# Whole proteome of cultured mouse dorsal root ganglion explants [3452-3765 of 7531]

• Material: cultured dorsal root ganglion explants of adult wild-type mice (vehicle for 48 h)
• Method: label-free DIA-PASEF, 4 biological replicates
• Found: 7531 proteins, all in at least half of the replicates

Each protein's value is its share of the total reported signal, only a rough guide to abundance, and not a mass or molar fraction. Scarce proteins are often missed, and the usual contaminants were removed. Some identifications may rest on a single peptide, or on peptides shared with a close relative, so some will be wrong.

• H2ac20, Histone H2A type 2-C	39 ppm
• Ptdss1, Phosphatidylserine synthase 1	39 ppm
• Mdp1, Magnesium-dependent phosphatase 1	39 ppm
• Smpd1, Sphingomyelin phosphodiesterase	39 ppm
• Kcna2, Potassium voltage-gated channel subfamily A member 2	39 ppm
• Fkbp15, FK506-binding protein 15	39 ppm
• Ube2q1, Ubiquitin-conjugating enzyme E2 Q1	39 ppm
• Tac1, Protachykinin-1	39 ppm
• Sephs1, Selenide, water dikinase 1	39 ppm
• Thoc2, THO complex subunit 2	39 ppm
• Nfkb2, Nuclear factor NF-kappa-B p100 subunit	39 ppm
• Tapbp, Tapasin	39 ppm
• Stx6, Syntaxin-6	39 ppm
• Syap1, Synapse-associated protein 1	39 ppm
• Wrnip1, ATPase WRNIP1	39 ppm
• Parp3, Protein mono-ADP-ribosyltransferase PARP3	39 ppm
• Rtkn, Rhotekin	39 ppm
• Lgi2, Leucine-rich repeat LGI family member 2	39 ppm
• Slc27a1, Long-chain fatty acid transport protein 1	39 ppm
• Gmds, GDP-mannose 4,6 dehydratase	38 ppm
• Ier3ip1, Immediate early response 3-interacting protein 1	38 ppm
• Pfdn2, Prefoldin subunit 2	38 ppm
• Igh-3	38 ppm
• Armcx3, Armadillo repeat-containing X-linked protein 3	38 ppm
• Adam22, Disintegrin and metalloproteinase domain-containing protein 22	38 ppm
• Slc41a3, Solute carrier family 41 member 3	38 ppm
• Nelfcd, Negative elongation factor D	38 ppm
• Tmem19, Transmembrane protein 19	38 ppm
• Atl2, Atlastin-2	38 ppm
• Trio, Triple functional domain protein	38 ppm
• Ncbp1, Nuclear cap-binding protein subunit 1	38 ppm
• Lamtor3, Ragulator complex protein LAMTOR3	38 ppm
• Cers4, Ceramide synthase 4	38 ppm
• Cpt1c, Palmitoyl thioesterase CPT1C	38 ppm
• Stx1a, Syntaxin-1A	38 ppm
• Lactb, Serine beta-lactamase-like protein LACTB, mitochondrial	38 ppm
• Eogt, EGF domain-specific O-linked N-acetylglucosamine transferase	38 ppm
• Vac14, Protein VAC14 homolog	38 ppm
• Wdr61	38 ppm
• Gng2, Guanine nucleotide-binding protein G(I)/G(S)/G(O) subunit gamma-2	38 ppm
• Sqle, Squalene monooxygenase	38 ppm
• Mtrex, Exosome RNA helicase MTR4	38 ppm
• Rock1, Rho-associated protein kinase 1	38 ppm
• Bnip3, BCL2/adenovirus E1B 19 kDa protein-interacting protein 3	38 ppm
• Timp2, Metalloproteinase inhibitor 2	38 ppm
• Bicd1, Protein bicaudal D homolog 1	38 ppm
• Slc25a16, Solute carrier family 25 member 16	38 ppm
• Nedd8, Ubiquitin-like protein NEDD8	38 ppm
• Stx5, Syntaxin-5	38 ppm
• Eif2b4, Translation initiation factor eIF2B subunit delta	38 ppm
• Gja1, Gap junction alpha-1 protein	38 ppm
• Pdxp, Chronophin	38 ppm
• Ggps1, Geranylgeranyl pyrophosphate synthase	38 ppm
• Znfx1, NFX1-type zinc finger-containing protein 1	38 ppm
• Lmbrd1, Lysosomal cobalamin transport escort protein LMBD1	38 ppm
• Lrrc4b, Leucine-rich repeat-containing protein 4B	38 ppm
• Mrpl13, Large ribosomal subunit protein uL13m	38 ppm
• Cdk11b, Cyclin-dependent kinase 11B	38 ppm
• Khdrbs1, KH domain-containing, RNA-binding, signal transduction-associated protein 1	38 ppm, seen in 3 of 4
• Prcp, Lysosomal Pro-X carboxypeptidase	38 ppm
• Ptk2, Focal adhesion kinase 1	38 ppm
• Smad2, Mothers against decapentaplegic homolog 2	38 ppm
• Fam114a1, Protein Noxp20	38 ppm
• Rae1, mRNA export factor	38 ppm
• Cryz, Quinone oxidoreductase	38 ppm
• Exog, Nuclease EXOG, mitochondrial	38 ppm
• Tmc4, Voltage-gated chloride channel TMC4	38 ppm
• Coq6, Ubiquinone biosynthesis monooxygenase COQ6, mitochondrial	38 ppm
• Slc25a13, Electrogenic aspartate/glutamate antiporter SLC25A13, mitochondrial	38 ppm
• Mrpl4, Large ribosomal subunit protein uL4m	38 ppm
• Ppp1r12c, Protein phosphatase 1 regulatory subunit 12C	38 ppm
• Adrbk2	38 ppm
• Galnt1, Polypeptide N-acetylgalactosaminyltransferase 1	38 ppm
• Wdr47, WD repeat-containing protein 47	38 ppm
• Ralgapb, Ral GTPase-activating protein subunit beta	38 ppm
• Nme3, Nucleoside diphosphate kinase 3	38 ppm
• Xpnpep3, Xaa-Pro aminopeptidase 3	38 ppm
• Dhx29, ATP-dependent RNA helicase DHX29	38 ppm
• Itga5, Integrin alpha-5	37 ppm
• Adam9, Disintegrin and metalloproteinase domain-containing protein 9	37 ppm
• Ccny, Cyclin-Y	37 ppm
• Vamp8, Vesicle-associated membrane protein 8	37 ppm
• Ccdc51, Mitochondrial potassium channel	37 ppm
• Parvb, Beta-parvin	37 ppm
• Emilin1, EMILIN-1	37 ppm
• Cpq, Carboxypeptidase Q	37 ppm
• Gorasp1, Golgi reassembly-stacking protein 1	37 ppm
• Impact, Protein IMPACT	37 ppm
• Tbc1d9b, TBC1 domain family member 9B	37 ppm
• Ube2g2, Ubiquitin-conjugating enzyme E2 G2	37 ppm
• Gjb1, Gap junction beta-1 protein	37 ppm
• Nudcd3, NudC domain-containing protein 3	37 ppm
• Nfkb1, Nuclear factor NF-kappa-B p105 subunit	37 ppm
• Iws1, Protein IWS1 homolog	37 ppm
• Gng3, Guanine nucleotide-binding protein G(I)/G(S)/G(O) subunit gamma-3	37 ppm, seen in 3 of 4
• Slc27a3, Long-chain fatty acid transport protein 3	37 ppm
• Pls1, Plastin-1	37 ppm
• Mrpl41, Large ribosomal subunit protein mL41	37 ppm
• Inpp5f, Phosphatidylinositide phosphatase SAC2	37 ppm
• Tmtc3, Protein O-mannosyl-transferase TMTC3	37 ppm
• Ankrd46, Ankyrin repeat domain-containing protein 46	37 ppm
• Trappc2l, Trafficking protein particle complex subunit 2-like protein	37 ppm
• Ap1s1, AP-1 complex subunit sigma-1A	37 ppm
• Ubr3, E3 ubiquitin-protein ligase UBR3	37 ppm
• Srgap3, SLIT-ROBO Rho GTPase-activating protein 3	37 ppm
• Cpeb2, Cytoplasmic polyadenylation element-binding protein 2	37 ppm
• Hs1bp3, HCLS1-binding protein 3	37 ppm
• Dnajc24, DnaJ homolog subfamily C member 24	37 ppm
• Tram1, Translocating chain-associated membrane protein 1	37 ppm
• Mapkap1, Target of rapamycin complex 2 subunit MAPKAP1	37 ppm
• Rpa1, Replication protein A 70 kDa DNA-binding subunit	37 ppm
• Nln, Neurolysin, mitochondrial	37 ppm
• Mff, Mitochondrial fission factor	37 ppm
• Bola2, BolA-like protein 2	37 ppm
• Ctps1, CTP synthase 1	37 ppm
• Lrrc8a, Volume-regulated anion channel subunit LRRC8A	37 ppm
• Stam2, Signal transducing adapter molecule 2	37 ppm
• Cbx5, Chromobox protein homolog 5	37 ppm
• F13a1, Coagulation factor XIII A chain	37 ppm
• Deptor, DEP domain-containing mTOR-interacting protein	37 ppm
• Esam, Endothelial cell-selective adhesion molecule	37 ppm
• Sfr1, Swi5-dependent recombination DNA repair protein 1 homolog	37 ppm
• Lgi4, Leucine-rich repeat LGI family member 4	37 ppm
• Arhgef2, Rho guanine nucleotide exchange factor 2	37 ppm
• Plcb1, 1-phosphatidylinositol 4,5-bisphosphate phosphodiesterase beta-1	37 ppm
• Fra10ac1, Protein FRA10AC1 homolog	37 ppm
• Yipf1, Protein YIPF1	37 ppm
• Ache, Acetylcholinesterase	37 ppm
• Hspa13, Heat shock 70 kDa protein 13	37 ppm
• Bag1, BAG family molecular chaperone regulator 1	37 ppm
• Caskin2, Caskin-2	37 ppm
• Ptpra, Receptor-type tyrosine-protein phosphatase alpha	37 ppm
• Aldh3b1, Aldehyde dehydrogenase family 3 member B1	37 ppm
• Taok1, Serine/threonine-protein kinase TAO1	37 ppm
• Sdf2l1, Stromal cell-derived factor 2-like protein 1	37 ppm
• Lemd2, LEM domain-containing protein 2	37 ppm
• Mon2, Protein MON2 homolog	37 ppm
• Rab39b, Ras-related protein Rab-39B	37 ppm
• Ap4e1, AP-4 complex subunit epsilon-1	37 ppm
• Tex2, Testis-expressed protein 2	37 ppm
• Snx9, Sorting nexin-9	37 ppm
• Mlf2, Myeloid leukemia factor 2	37 ppm
• Lamtor5, Ragulator complex protein LAMTOR5	37 ppm
• Rrp12, RRP12-like protein	37 ppm
• Arfrp1, ADP-ribosylation factor-related protein 1	37 ppm
• Sympk, Symplekin	37 ppm
• Chm, Rab proteins geranylgeranyltransferase component A 1	37 ppm
• Vwf, von Willebrand factor	37 ppm
• Osmr, Oncostatin-M-specific receptor subunit beta	37 ppm
• Pde12, 2',5'-phosphodiesterase 12	36 ppm
• Naa20, N-alpha-acetyltransferase 20	36 ppm
• Serpini1, Neuroserpin	36 ppm
• Surf6, Surfeit locus protein 6	36 ppm
• Lmf2, Lipase maturation factor 2	36 ppm
• Mrpl2, Large ribosomal subunit protein uL2m	36 ppm
• Vps33b, Vacuolar protein sorting-associated protein 33B	36 ppm
• Ppfibp1, Liprin-beta-1	36 ppm
• Sptlc1, Serine palmitoyltransferase 1	36 ppm
• Nipa1, Magnesium transporter NIPA1	36 ppm
• Npepl1, Probable aminopeptidase NPEPL1	36 ppm
• Polr2h, DNA-directed RNA polymerases I, II, and III subunit RPABC3	36 ppm
• Naa35, N-alpha-acetyltransferase 35, NatC auxiliary subunit	36 ppm
• Parp4, Protein mono-ADP-ribosyltransferase PARP4	36 ppm
• Pnn, Pinin	36 ppm
• Flcn, Folliculin	36 ppm, seen in 3 of 4
• Fhip2a, FHF complex subunit HOOK interacting protein 2A	36 ppm
• Manba, Beta-mannosidase	36 ppm
• Nckipsd, NCK-interacting protein with SH3 domain	36 ppm
• Rprd1b, Regulation of nuclear pre-mRNA domain-containing protein 1B	36 ppm
• Gpr158, Metabotropic glycine receptor	36 ppm
• Stat5a, Signal transducer and activator of transcription 5A	36 ppm
• Gnl1, Guanine nucleotide-binding protein-like 1	36 ppm
• Drap1, Dr1-associated corepressor	36 ppm
• Bicd2, Protein bicaudal D homolog 2	36 ppm
• Exoc6b, Exocyst complex component 6B	36 ppm
• Fam241b, Protein FAM241B	36 ppm
• Pde6d, Retinal rod rhodopsin-sensitive cGMP 3',5'-cyclic phosphodiesterase subunit delta	36 ppm
• Wdr82, WD repeat-containing protein 82	36 ppm
• Tnpo3, Transportin-3	36 ppm
• Exoc5, Exocyst complex component 5	36 ppm
• Pum1, Pumilio homolog 1	36 ppm
• Dnajb12, DnaJ homolog subfamily B member 12	36 ppm
• Art3, Ecto-ADP-ribosyltransferase 3	36 ppm
• Zfpl1, Zinc finger protein-like 1	36 ppm
• Ssu72, RNA polymerase II subunit A C-terminal domain phosphatase SSU72	36 ppm
• Mrto4, mRNA turnover protein 4 homolog	36 ppm
• Prg4, Proteoglycan 4	36 ppm
• Otud4, OTU domain-containing protein 4	36 ppm
• Enoph1, Enolase-phosphatase E1	36 ppm
• Ogfod3, 2-oxoglutarate and iron-dependent oxygenase domain-containing protein 3	36 ppm
• Stau2, Double-stranded RNA-binding protein Staufen homolog 2	36 ppm
• Aga, N(4)-(beta-N-acetylglucosaminyl)-L-asparaginase	36 ppm
• Ppih, Peptidyl-prolyl cis-trans isomerase H	36 ppm
• Man2c1, Alpha-mannosidase 2C1	36 ppm
• Lgi1, Leucine-rich glioma-inactivated protein 1	36 ppm
• Stard13, StAR-related lipid transfer protein 13	36 ppm
• Xab2, Pre-mRNA-splicing factor SYF1	36 ppm
• Lrrfip2, Leucine-rich repeat flightless-interacting protein 2	36 ppm
• Dus3l, tRNA-dihydrouridine(47) synthase [NAD(P)(+)]-like	36 ppm
• Txn2, Thioredoxin, mitochondrial	36 ppm
• Timm29, Mitochondrial import inner membrane translocase subunit Tim29	36 ppm
• Pex19, Peroxisomal biogenesis factor 19	36 ppm
• Smc3, Structural maintenance of chromosomes protein 3	36 ppm
• Mrpl1, Large ribosomal subunit protein uL1m	36 ppm
• Dennd10, DENN domain-containing protein 10	36 ppm
• Rhot2, Mitochondrial Rho GTPase 2	36 ppm
• Papln, Papilin	36 ppm
• Gar1, H/ACA ribonucleoprotein complex subunit 1	36 ppm
• Coq3, Ubiquinone biosynthesis O-methyltransferase, mitochondrial	36 ppm
• Kifap3, Kinesin-associated protein 3	35 ppm
• Gpcpd1, Glycerophosphocholine phosphodiesterase GPCPD1	35 ppm
• Dmxl1, DmX-like protein 1	35 ppm
• Slc12a9, Solute carrier family 12 member 9	35 ppm
• Igf2r, Cation-independent mannose-6-phosphate receptor	35 ppm
• Bcl2l1, Bcl-2-like protein 1	35 ppm
• Prpf3, U4/U6 small nuclear ribonucleoprotein Prp3	35 ppm
• Suox, Sulfite oxidase, mitochondrial	35 ppm
• Kiaa0513, Uncharacterized protein KIAA0513	35 ppm
• Madd, MAP kinase-activating death domain protein	35 ppm
• P2ry12, P2Y purinoceptor 12	35 ppm
• Ubqln2, Ubiquilin-2	35 ppm
• Elac2, Zinc phosphodiesterase ELAC protein 2	35 ppm
• Aldh1b1, Aldehyde dehydrogenase X, mitochondrial	35 ppm
• Tbcc, Tubulin-specific chaperone C	35 ppm
• Nudt9, ADP-ribose pyrophosphatase, mitochondrial	35 ppm
• Nup50, Nuclear pore complex protein Nup50	35 ppm
• Hspa14, Heat shock 70 kDa protein 14	35 ppm
• Sh3kbp1, SH3 domain-containing kinase-binding protein 1	35 ppm
• Fbxo22, F-box only protein 22	35 ppm
• Sart1, U4/U6.U5 tri-snRNP-associated protein 1	35 ppm
• Fgl2, Fibroleukin	35 ppm
• Tmem104, Transmembrane protein 104	35 ppm
• Dcakd, Dephospho-CoA kinase domain-containing protein	35 ppm
• Herc2, E3 ubiquitin-protein ligase HERC2	35 ppm
• H2-D1	35 ppm, seen in 3 of 4
• Polr2b, DNA-directed RNA polymerase II subunit RPB2	35 ppm
• Fam234b, Protein FAM234B	35 ppm
• Cyth1, Cytohesin-1	35 ppm
• Wdfy3, WD repeat and FYVE domain-containing protein 3	35 ppm
• Maip1, m-AAA protease-interacting protein 1, mitochondrial	35 ppm
• Mrpl20, Large ribosomal subunit protein bL20m	35 ppm
• Csnk1g1, Casein kinase I isoform gamma-1	35 ppm
• Nasp, Nuclear autoantigenic sperm protein	35 ppm
• Nfib, Nuclear factor 1 B-type	35 ppm
• Rptor, Regulatory-associated protein of mTOR	35 ppm
• Chpt1, Cholinephosphotransferase 1	35 ppm
• Septin3, Neuronal-specific septin-3	35 ppm
• Samd4b, Protein Smaug homolog 2	35 ppm
• Cwc25, Pre-mRNA-splicing factor CWC25 homolog	35 ppm
• Trim46, Tripartite motif-containing protein 46	35 ppm
• Slc16a3, Monocarboxylate transporter 4	35 ppm
• Mrps6, Small ribosomal subunit protein bS6m	35 ppm
• Syt5, Synaptotagmin-5	35 ppm
• Mtr, Methionine synthase	35 ppm
• Maneal, Glycoprotein endo-alpha-1,2-mannosidase-like protein	35 ppm
• Plscr4, Phospholipid scramblase 4	35 ppm
• Srpk2, SRSF protein kinase 2	35 ppm
• Ntm, Neurotrimin	35 ppm
• Ubxn4, UBX domain-containing protein 4	35 ppm
• Gipc1, PDZ domain-containing protein GIPC1	35 ppm
• Lrrn1, Leucine-rich repeat neuronal protein 1	35 ppm
• Mt-Cyb, Cytochrome b	35 ppm
• Aatk, Serine/threonine-protein kinase LMTK1	35 ppm
• Ptpmt1, Phosphatidylglycerophosphatase and protein-tyrosine phosphatase 1	35 ppm
• Dnaja4, DnaJ homolog subfamily A member 4	35 ppm
• Itpk1, Inositol-tetrakisphosphate 1-kinase	35 ppm
• Dhfr, Dihydrofolate reductase	35 ppm
• Atrx, Transcriptional regulator ATRX	35 ppm
• Dnmt1, DNA (cytosine-5)-methyltransferase 1	35 ppm
• Commd1, COMM domain-containing protein 1	35 ppm
• Ppfia3, Liprin-alpha-3	35 ppm
• Rab2b, Ras-related protein Rab-2B	35 ppm
• Csf2rb, Cytokine receptor common subunit beta	35 ppm
• Ythdf2, YTH domain-containing family protein 2	35 ppm
• Lgals9, Galectin-9	35 ppm
• Zbtb8os, Protein archease	35 ppm
• Vps33a, Vacuolar protein sorting-associated protein 33A	35 ppm
• Ppm1h, Protein phosphatase 1H	35 ppm
• Dglucy, D-glutamate cyclase, mitochondrial	35 ppm
• Cog1, Conserved oligomeric Golgi complex subunit 1	35 ppm
• Ccar1, Cell division cycle and apoptosis regulator protein 1	35 ppm
• Nisch, Nischarin	35 ppm
• Txndc9, Thioredoxin domain-containing protein 9	35 ppm
• Camsap2, Calmodulin-regulated spectrin-associated protein 2	34 ppm
• Vti1a, Vesicle transport through interaction with t-SNAREs homolog 1A	34 ppm
• Top2a, DNA topoisomerase 2-alpha	34 ppm
• Acad11, Acyl-CoA dehydrogenase family member 11	34 ppm
• Spock1, Testican-1	34 ppm
• Nudt12, NAD-capped RNA hydrolase NUDT12	34 ppm
• Hdac3, Histone deacetylase 3	34 ppm
• Zranb2, Zinc finger Ran-binding domain-containing protein 2	34 ppm
• Ca13, Carbonic anhydrase 13	34 ppm
• Arhgef10, Rho guanine nucleotide exchange factor 10	34 ppm
• Znf638, Zinc finger protein 638	34 ppm
• Mink1, Misshapen-like kinase 1	34 ppm
• Ttc39b, Tetratricopeptide repeat protein 39B	34 ppm
• Snap23, Synaptosomal-associated protein 23	34 ppm
• Nup133, Nuclear pore complex protein Nup133	34 ppm
• Syt6, Synaptotagmin-6	34 ppm
• Pcbd2, Pterin-4-alpha-carbinolamine dehydratase 2	34 ppm
• Supt4h1a, Transcription elongation factor SPT4-A	34 ppm
• Tsr2, Pre-rRNA-processing protein TSR2 homolog	34 ppm
• Atp2c1, Calcium-transporting ATPase type 2C member 1	34 ppm
• Ugt8, 2-hydroxyacylsphingosine 1-beta-galactosyltransferase	34 ppm
• Ecm1, Extracellular matrix protein 1	34 ppm
• Aup1, Lipid droplet-regulating VLDL assembly factor AUP1	34 ppm
• Fahd1, Oxaloacetate tautomerase FAHD1, mitochondrial	34 ppm
• Slc12a7, Solute carrier family 12 member 7	34 ppm
• Mvb12a, Multivesicular body subunit 12A	34 ppm
• Gpr89, Golgi pH regulator	34 ppm
• Timm17b, Mitochondrial import inner membrane translocase subunit Tim17-B	34 ppm
• Nrbp1, Nuclear receptor-binding protein	34 ppm
• Cdc34, Ubiquitin-conjugating enzyme E2 R1	34 ppm
• Gpsm1, G-protein-signaling modulator 1	34 ppm